== Drosophila melanogaster Alpha/beta hydrolase 1, isoform A (Hydr1) ==

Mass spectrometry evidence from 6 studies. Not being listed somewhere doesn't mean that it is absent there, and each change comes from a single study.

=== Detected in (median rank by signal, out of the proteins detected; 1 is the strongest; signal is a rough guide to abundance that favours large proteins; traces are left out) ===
* larva	#2400 of 5000 (1 study)
* head	#2900 of 5800 (2 studies, 2500 to 3300)
* testis	#3000 of 5700 (1 study)
* prepupa	#4300 of 6900 (1 study)

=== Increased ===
* POLγ exonuclease-deficient mtDNA mutator vs tamas wild-type control [fat body of third instar Drosophila melanogaster larvae]: 3.3× (n=4)
* P. entomophila infection (6 h) vs uninfected [dissected guts of adult male Drosophila melanogaster]: 1.5× (n=5)